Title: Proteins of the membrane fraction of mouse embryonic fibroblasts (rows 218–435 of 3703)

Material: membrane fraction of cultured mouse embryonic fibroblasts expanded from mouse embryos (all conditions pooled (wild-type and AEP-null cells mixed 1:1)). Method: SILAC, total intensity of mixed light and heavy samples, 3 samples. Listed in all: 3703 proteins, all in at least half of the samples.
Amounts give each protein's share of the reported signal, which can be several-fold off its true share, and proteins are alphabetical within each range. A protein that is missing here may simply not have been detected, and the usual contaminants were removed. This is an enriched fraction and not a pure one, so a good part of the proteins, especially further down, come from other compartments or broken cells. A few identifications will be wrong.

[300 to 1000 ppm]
symbol	accession	protein	known_location
Aars1	Q8BGQ7	Alanine--tRNA ligase, cytoplasmic	cytoplasm and nucleus
Acaa1a/Acaa1b	Q921H8	3-ketoacyl-CoA thiolase A, peroxisomal	peroxisome
Acaa2	Q8BWT1	3-ketoacyl-CoA thiolase, mitochondrial	mitochondrion
Acadl	P51174	Long-chain specific acyl-CoA dehydrogenase, mitochondrial	mitochondrion
Acadvl	P50544	Very long-chain specific acyl-CoA dehydrogenase, mitochondrial	mitochondrion
Acat1	Q8QZT1	Acetyl-CoA acetyltransferase, mitochondrial	mitochondrion
Acbd3	Q8BMP6	Golgi resident protein GCP60	Golgi and mitochondrion
Acly	Q91V92	ATP-citrate synthase	cytoplasm and cytosol
Acot9/Acot10	Q9R0X4	Acyl-coenzyme A thioesterase 9, mitochondrial	mitochondrion
Acta2	P62737	Actin, aortic smooth muscle	cytoplasm and cytoskeleton
Actr2	P61161	Actin-related protein 2	cytoplasm and cytoskeleton
Actr3	Q99JY9	Actin-related protein 3	cytoplasm and cytoskeleton
Ak2	Q9WTP6	Adenylate kinase 2, mitochondrial	mitochondrion
Aldh1l2	Q8K009	Mitochondrial 10-formyltetrahydrofolate dehydrogenase	mitochondrion
Anxa3	O35639	Annexin A3	
Arcn1	Q5XJY5	Coatomer subunit delta	cytoplasm and Golgi
Arf1/Arf3	P84078	ADP-ribosylation factor 1	Golgi and synapse
Arhgap1	Q5FWK3	Rho GTPase-activating protein 1	cytoplasm
Atic	Q9CWJ9	Bifunctional purine biosynthesis protein ATIC	cytoplasm and cytosol
Atp5f1c	Q91VR2	ATP synthase F(1) complex subunit gamma, mitochondrial	mitochondrion
Atp5pb	Q9CQQ7	ATP synthase peripheral stalk subunit b, mitochondrial	mitochondrion
Atp5pd	Q9DCX2	ATP synthase peripheral stalk subunit d, mitochondrial	mitochondrion
Atp5po	Q9DB20	ATP synthase peripheral stalk subunit OSCP, mitochondrial	mitochondrion
Basp1	Q91XV3	Brain acid soluble protein 1	cell membrane and cell projection
Bcap31	Q61335	B-cell receptor-associated protein 31	endoplasmic reticulum
Cad	B2RQC6	Multifunctional protein CAD	cytoplasm and nucleus
Cand1	Q6ZQ38	Cullin-associated NEDD8-dissociated protein 1	cytoplasm and nucleus
Capn2	O08529	Calpain-2 catalytic subunit	cytoplasm and cell membrane
Capza2	P47754	F-actin-capping protein subunit alpha-2	
Capzb	P47757	F-actin-capping protein subunit beta	cytoplasm and cytoskeleton
Cav1	P49817	Caveolin-1	Golgi and cell membrane
Cd44	P15379	CD44 antigen	cell membrane and cell projection
Clic1	Q9Z1Q5	Chloride intracellular channel protein 1	nucleus and cytoplasm
Col12a1	Q60847	Collagen alpha-1(XII) chain	secreted and extracellular space
Col5a1	O88207	Collagen alpha-1(V) chain	secreted and extracellular space
Cox4i1	P19783	Cytochrome c oxidase subunit 4 isoform 1, mitochondrial	mitochondrion
Crtap	Q9CYD3	Cartilage-associated protein	secreted and extracellular space
Ctsb	P10605	Cathepsin B	lysosome and melanosome
Dars1	Q922B2	Aspartate--tRNA ligase, cytoplasmic	cytoplasm
Ddb1	Q3U1J4	DNA damage-binding protein 1	cytoplasm and nucleus
Ddx1	Q91VR5	ATP-dependent RNA helicase DDX1	nucleus and cytoplasm
Dlat	Q8BMF4	Dihydrolipoyllysine-residue acetyltransferase component of pyruvate dehydrogenase complex, mitochondrial	mitochondrion
Dlst	Q9D2G2	Dihydrolipoyllysine-residue succinyltransferase component of 2-oxoglutarate dehydrogenase complex, mitochondrial	mitochondrion and nucleus
Dnajc3	Q91YW3	DnaJ homolog subfamily C member 3	endoplasmic reticulum
Dpysl2	O08553	Dihydropyrimidinase-related protein 2	cytoplasm and cytosol
Dysf	Q9ESD7	Dysferlin	cell membrane and sarcolemma
Eef1b	O70251	Elongation factor 1-beta	
Ehd1	Q9WVK4	EH domain-containing protein 1	recycling endosome membrane and early endosome membrane
Ehd2	Q8BH64	EH domain-containing protein 2	cell membrane and membrane
Eif2s1	Q6ZWX6	Eukaryotic translation initiation factor 2 subunit 1	cytoplasm and stress granule
Eif2s3x	Q9Z0N1	Eukaryotic translation initiation factor 2 subunit 3, X-linked	cytoplasm and cytosol
Eif3c	Q8R1B4	Eukaryotic translation initiation factor 3 subunit C	cytoplasm
Eif3d	O70194	Eukaryotic translation initiation factor 3 subunit D	cytoplasm
Eif3l	Q8QZY1	Eukaryotic translation initiation factor 3 subunit L	cytoplasm
Eif5a	P63242	Eukaryotic translation initiation factor 5A-1	cytoplasm and nucleus
Epb41l2	O70318	Band 4.1-like protein 2	cytoplasm and cytoskeleton
Epb41l3	Q9WV92	Band 4.1-like protein 3	cytoplasm and cytoskeleton
Ero1a	Q8R180	ERO1-like protein alpha	endoplasmic reticulum and Golgi
Erp29	P57759	Endoplasmic reticulum resident protein 29	endoplasmic reticulum and melanosome
Erp44	Q9D1Q6	Endoplasmic reticulum resident protein 44	endoplasmic reticulum
Faf2	Q3TDN2	FAS-associated factor 2	cytoplasm and lipid droplet
Fh	P97807	Fumarate hydratase, mitochondrial	mitochondrion and cytoplasm
Fhl1	P97447	Four and a half LIM domains protein 1	cytoplasm and nucleus
Flii	Q9JJ28	Protein flightless-1 homolog	nucleus and cytoplasm
Ftl1	P29391	Ferritin light chain 1	cytoplasm and cytoplasmic vesicle
G3bp1	P97855	Ras GTPase-activating protein-binding protein 1	cytoplasm and cytosol
Gars1	Q9CZD3	Glycine--tRNA ligase	cytoplasm and mitochondrion
Gcn1	E9PVA8	Stalled ribosome sensor GCN1	cytoplasm
Gnb2	P62880	Guanine nucleotide-binding protein G(I)/G(S)/G(T) subunit beta-2	cytoplasm and perinuclear region
Gpc4	P51655	Glypican-4	cell membrane and secreted
Gpd2	Q64521	Glycerol-3-phosphate dehydrogenase, mitochondrial	mitochondrion
Gpi	P06745	Glucose-6-phosphate isomerase	cytoplasm and secreted
Gsto1	O09131	Glutathione S-transferase omega-1	cytoplasm and cytosol
Hadhb	Q99JY0	Trifunctional enzyme subunit beta, mitochondrial	mitochondrion and endoplasmic reticulum
Hm13	Q9D8V0	Signal peptide peptidase	endoplasmic reticulum and membrane
Hmgb1	P63158	High mobility group protein B1	nucleus and cytoplasm
Hnrnpf	Q9Z2X1	Heterogeneous nuclear ribonucleoprotein F	nucleus and nucleoplasm
Hnrnpu	Q8VEK3	Heterogeneous nuclear ribonucleoprotein U	nucleus and chromosome
Hspb1	P14602	Heat shock protein beta-1	cytoplasm and nucleus
Iars1	Q8BU30	Isoleucine--tRNA ligase, cytoplasmic	cytoplasm and cytosol
Iars2	Q8BIJ6	Isoleucine--tRNA ligase, mitochondrial	mitochondrion
Idh2	P54071	Isocitrate dehydrogenase [NADP], mitochondrial	mitochondrion
Idh3b	Q91VA7	Isocitrate dehydrogenase [NAD] subunit, mitochondrial	
Idh3g	P70404	Isocitrate dehydrogenase [NAD] subunit gamma 1, mitochondrial	mitochondrion
Inf2	Q0GNC1	Inverted formin-2	cytoplasm and perinuclear region
Itgav	P43406	Integrin alpha-V	cell membrane and cell junction
Kars1	Q99MN1	Lysine--tRNA ligase	cytoplasm and cytosol
Ktn1	Q61595	Kinectin	endoplasmic reticulum
Lamp1	P11438	Lysosome-associated membrane glycoprotein 1	lysosome and endosome membrane
Lamp2	P17047	Lysosome-associated membrane glycoprotein 2	lysosome and endosome membrane
Lap3	Q9CPY7	Cytosol aminopeptidase	cytoplasm
Lars1	Q8BMJ2	Leucine--tRNA ligase, cytoplasmic	cytoplasm
Lman2	Q9DBH5	Vesicular integral-membrane protein VIP36	Golgi
Lpp	Q8BFW7	Lipoma-preferred partner homolog	nucleus and cytoplasm
Lrrfip1	Q3UZ39	Leucine-rich repeat flightless-interacting protein 1	nucleus and cytoplasm
Maoa	Q64133	Amine oxidase [flavin-containing] A	mitochondrion
Mapre1	Q61166	Microtubule-associated protein RP/EB family member 1	cytoplasm and cytoskeleton
Marcks	P26645	Myristoylated alanine-rich C-kinase substrate	cell membrane and cytoplasm
Mcam	Q8R2Y2	Cell surface glycoprotein MUC18	membrane
Mtco2	P00405	Cytochrome c oxidase subunit 2	mitochondrion
Mthfd1l	Q3V3R1	Monofunctional C1-tetrahydrofolate synthase, mitochondrial	mitochondrion
Mvp	Q9EQK5	Major vault protein	cytoplasm and nucleus
Myl6	Q60605	Myosin light polypeptide 6	
Myo1c	Q9WTI7	Unconventional myosin-Ic	cytoplasm and nucleus
Nap1l1	P28656	Nucleosome assembly protein 1-like 1	nucleus and cytoplasm
Napa	Q9DB05	Alpha-soluble NSF attachment protein	cell membrane
Nars1	Q8BP47	Asparagine--tRNA ligase, cytoplasmic	cytoplasm
Ndufs1	Q91VD9	NADH-ubiquinone oxidoreductase 75 kDa subunit, mitochondrial	mitochondrion
Nomo1	Q6GQT9	BOS complex subunit NOMO1	endoplasmic reticulum
Nsf	P46460	Vesicle-fusing ATPase	cytoplasm
P4ha2	Q60716	Prolyl 4-hydroxylase subunit alpha-2	endoplasmic reticulum
Pa2g4	P50580	Proliferation-associated protein 2G4	cytoplasm and nucleus
Pcbp1	P60335	Poly(rC)-binding protein 1	nucleus and cytoplasm
Pcbp2	Q61990	Poly(rC)-binding protein 2	nucleus and cytoplasm
Pcyox1	Q9CQF9	Prenylcysteine oxidase 1	lysosome
Pdcd6ip	Q9WU78	Programmed cell death 6-interacting protein	cytoplasm and cytosol
Pdhb	Q9D051	Pyruvate dehydrogenase E1 component subunit beta, mitochondrial	mitochondrion
Pdlim1	O70400	PDZ and LIM domain protein 1	cytoplasm and cytoskeleton
Pfn1	P62962	Profilin-1	cytoplasm and cytoskeleton
Pgd	Q9DCD0	6-phosphogluconate dehydrogenase, decarboxylating	cytoplasm
Pgrmc1	O55022	Membrane-associated progesterone receptor component 1	microsome membrane and endoplasmic reticulum
Phb1	P67778	Prohibitin 1	mitochondrion and nucleus
Phb2	O35129	Prohibitin-2	mitochondrion and cytoplasm
Phgdh	Q61753	D-3-phosphoglycerate dehydrogenase	
Picalm	Q7M6Y3	Phosphatidylinositol-binding clathrin assembly protein	cell membrane and membrane
Plod2	Q9R0B9	Procollagen-lysine,2-oxoglutarate 5-dioxygenase 2	rough endoplasmic reticulum membrane
Plod3	Q9R0E1	Multifunctional procollagen lysine hydroxylase and glycosyltransferase LH3	rough endoplasmic reticulum and endoplasmic reticulum
Pls3	Q99K51	Plastin-3	cytoplasm
Ppp1ca	P62137	Serine/threonine-protein phosphatase PP1-alpha catalytic subunit	cytoplasm and nucleus
Ppp2r1a	Q76MZ3	Serine/threonine-protein phosphatase 2A 65 kDa regulatory subunit A alpha isoform	cytoplasm and nucleus
Prdx2	Q61171	Peroxiredoxin-2	cytoplasm
Prdx3	P20108	Thioredoxin-dependent peroxide reductase, mitochondrial	mitochondrion and cytoplasm
Prep	Q9QUR6	Prolyl endopeptidase	cytoplasm
Prmt1	Q9JIF0	Protein arginine N-methyltransferase 1	nucleus and nucleoplasm
Psma1	Q9R1P4	Proteasome subunit alpha type-1	cytoplasm and nucleus
Psma7	Q9Z2U0	Proteasome subunit alpha type-7	cytoplasm and nucleus
Psmd1	Q3TXS7	26S proteasome non-ATPase regulatory subunit 1	
Psmd11	Q8BG32	26S proteasome non-ATPase regulatory subunit 11	
Psmd2	Q8VDM4	26S proteasome non-ATPase regulatory subunit 2	
Rab11b	P46638	Ras-related protein Rab-11B	recycling endosome membrane and cytoplasmic vesicle
Rab14	Q91V41	Ras-related protein Rab-14	recycling endosome and early endosome membrane
Rab18	P35293	Ras-related protein Rab-18	endoplasmic reticulum and Golgi
Rab2a/Rab2b	P53994	Ras-related protein Rab-2A	endoplasmic reticulum and melanosome
Rab5c	P35278	Ras-related protein Rab-5C	cell membrane and early endosome membrane
Rab6a/Rab6b	P35279	Ras-related protein Rab-6A	Golgi and cytoplasmic vesicle
Rac1/Rac3	P63001	Ras-related C3 botulinum toxin substrate 1	cell membrane and melanosome
Ran	P62827	GTP-binding nuclear protein Ran	nucleus and cytoplasm
Rap1b	Q99JI6	Ras-related protein Rap-1b	cell membrane and cytoplasm
Rars1	Q9D0I9	Arginine--tRNA ligase, cytoplasmic	cytoplasm and cytosol
Rcn1	Q05186	Reticulocalbin-1	endoplasmic reticulum
Rcn2	Q8BP92	Reticulocalbin-2	endoplasmic reticulum
Rpl10/Rpl10l	Q6ZWV3	Large ribosomal subunit protein uL16	cytoplasm
Rpl10a	P53026	Large ribosomal subunit protein uL1	cytoplasm
Rpl11	Q9CXW4	Large ribosomal subunit protein uL5	nucleus and nucleolus
Rpl12	P35979	Large ribosomal subunit protein uL11	cytoplasm
Rpl13	P47963	Large ribosomal subunit protein eL13	cytoplasm
Rpl13a	P19253	Large ribosomal subunit protein uL13	cytoplasm
Rpl14	Q9CR57	Large ribosomal subunit protein eL14	cytoplasm
Rpl15	Q9CZM2	Large ribosomal subunit protein eL15	cytoplasm
Rpl18	P35980	Large ribosomal subunit protein eL18	cytoplasm and cytosol
Rpl23	P62830	Large ribosomal subunit protein uL14	cytoplasm
Rpl23a	P62751	Large ribosomal subunit protein uL23	cytoplasm and nucleus
Rpl30	P62889	Large ribosomal subunit protein eL30	cytoplasm
Rpl5	P47962	Large ribosomal subunit protein uL18	cytoplasm and nucleus
Rpl8	P62918	Large ribosomal subunit protein uL2	cytoplasm
Rps11	P62281	Small ribosomal subunit protein uS17	cytoplasm and nucleus
Rps13	P62301	Small ribosomal subunit protein uS15	cytoplasm and nucleus
Rps14	P62264	Small ribosomal subunit protein uS11	cytoplasm and nucleus
Rps15a	P62245	Small ribosomal subunit protein uS8	cytoplasm and nucleus
Rps16	P14131	Small ribosomal subunit protein uS9	cytoplasm and nucleus
Rps17	P63276	Small ribosomal subunit protein eS17	cytoplasm and nucleus
Rps18	P62270	Small ribosomal subunit protein uS13	cytoplasm
Rps19	Q9CZX8	Small ribosomal subunit protein eS19	cytoplasm and nucleus
Rps2	P25444	Small ribosomal subunit protein uS5	cytoplasm and nucleus
Rps5	P97461	Small ribosomal subunit protein uS7	cytoplasm and nucleus
Rps6	P62754	Small ribosomal subunit protein eS6	cytoplasm and nucleus
Rps7	P62082	Small ribosomal subunit protein eS7	cytoplasm and cytoskeleton
Rps9	Q6ZWN5	Small ribosomal subunit protein uS4	cytoplasm and nucleus
Sec22b	O08547	Vesicle-trafficking protein SEC22b	endoplasmic reticulum and Golgi
Sec24d	Q6NXL1	SEC24 homolog D, COPII coat complex component	
Serbp1	Q9CY58	SERPINE1 mRNA-binding protein 1	cytoplasm and nucleus
Serpinb6	Q60854	Serpin B6	cytoplasm
Slc25a24	Q8BMD8	Mitochondrial adenyl nucleotide antiporter SLC25A24	mitochondrion
Slc25a5	P51881	ADP/ATP translocase 2	mitochondrion and membrane
Slc3a2	P10852	Amino acid transporter heavy chain SLC3A2	apical cell membrane and cell membrane
Sparc	P07214	SPARC	secreted and extracellular space
Stip1	Q60864	Stress-induced-phosphoprotein 1	cytoplasm and nucleus
Stt3a	P46978	Dolichyl-diphosphooligosaccharide--protein glycosyltransferase subunit STT3A	endoplasmic reticulum
Sucla2	Q9Z2I9	Succinate--CoA ligase [ADP-forming] subunit beta, mitochondrial	mitochondrion
Syncrip	Q7TMK9	Heterogeneous nuclear ribonucleoprotein Q	nucleus and nucleoplasm
Taldo1	Q93092	Transaldolase	nucleus and cytoplasm
Tfrc	Q62351	Transferrin receptor protein 1	cell membrane and melanosome
Tmed10	Q9D1D4	Transmembrane emp24 domain-containing protein 10	endoplasmic reticulum and Golgi
Tmed9	Q99KF1	Transmembrane emp24 domain-containing protein 9	endoplasmic reticulum and Golgi
Tmem43	Q9DBS1	Transmembrane protein 43	endoplasmic reticulum and nucleus
Tomm40	Q9QYA2	Mitochondrial import receptor subunit TOM40 homolog	mitochondrion
Tpi1	P17751	Triosephosphate isomerase	cytoplasm
Tpm2	P58774	Tropomyosin beta chain	cytoplasm and cytoskeleton
Tpm3	P21107	Tropomyosin alpha-3 chain	cytoplasm and cytoskeleton
Tpm4	Q6IRU2	Tropomyosin alpha-4 chain	cytoplasm and cytoskeleton
Tpp2	Q64514	Tripeptidyl-peptidase 2	cytoplasm and nucleus
Tpt1	P63028	Translationally-controlled tumor protein	cytoplasm
Trap1	Q9CQN1	Heat shock protein 75 kDa, mitochondrial	mitochondrion
Trim47	Q8C0E3	E3 ubiquitin-protein ligase TRIM47	cytoplasm and nucleus
Tubb2b	Q9CWF2	Tubulin beta-2B chain	cytoplasm and cytoskeleton
Tubb6	Q922F4	Tubulin beta-6 chain	cytoplasm and cytoskeleton
Tufm	Q8BFR5	Elongation factor Tu, mitochondrial	mitochondrion
Txnrd1	Q9JMH6	Thioredoxin reductase 1, cytoplasmic	cytoplasm
Ugdh	O70475	UDP-glucose 6-dehydrogenase	
Uqcrc1	Q9CZ13	Cytochrome b-c1 complex subunit 1, mitochondrial	mitochondrion
Uqcrc2	Q9DB77	Cytochrome b-c1 complex subunit 2, mitochondrial	mitochondrion
Uso1	Q9Z1Z0	General vesicular transport factor p115	cytoplasm and cytosol
Utrn	E9Q6R7	Utrophin	
Vdac2	Q60930	Non-selective voltage-gated ion channel VDAC2	mitochondrion and membrane
Vim	P20152	Vimentin	cytoplasm and cytoskeleton
Ywhab	Q9CQV8	14-3-3 protein beta/alpha	cytoplasm and melanosome
Ywhah	P68510	14-3-3 protein eta	cytoplasm
Ywhaq	P68254	14-3-3 protein theta	cytoplasm